## 1,4-alpha-glucan-branching enzyme 3, chloroplastic/amyloplastic (SBE3), Arabidopsis thaliana

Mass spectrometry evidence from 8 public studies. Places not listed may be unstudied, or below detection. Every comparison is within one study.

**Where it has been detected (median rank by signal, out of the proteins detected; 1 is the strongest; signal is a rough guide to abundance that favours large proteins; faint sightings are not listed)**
  embryo | no. 530 of 1900 (1 study)
  seedling | no. 3700 of 6000 (2 studies, 3300 to 4100)
  whole plant | no. 4400 of 7700 (2 studies, 3100 to 5800)

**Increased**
  3-day-old Arabidopsis thaliana seedlings | bpg2 mutant with heterozygous uS10c deletion vs wild type | 3.3× (n=3)
  8-day-old dark-grown seedlings of Arabidopsis thaliana | lon1-1 mutant vs wild type Col-0 | 1.7× (n=3)

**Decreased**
  Arabidopsis thaliana Col-0 plants | nitrogen starvation vs control with nitrogen | 2.6× (n=4)
  Arabidopsis thaliana plants | nitrogen starvation vs control with nitrogen, in atg5 knockout | 3.3× (n=4)
  Arabidopsis thaliana plants | nitrogen starvation vs control with nitrogen, in atg8 nine-gene mutant | 4.4× (n=4)

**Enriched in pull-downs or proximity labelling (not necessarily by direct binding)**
  anti-YFP pull-downs from rosettes of Arabidopsis thaliana plants | MKIP1-YFP pull-down vs wild-type Col-0 without YFP | 46× (n=3)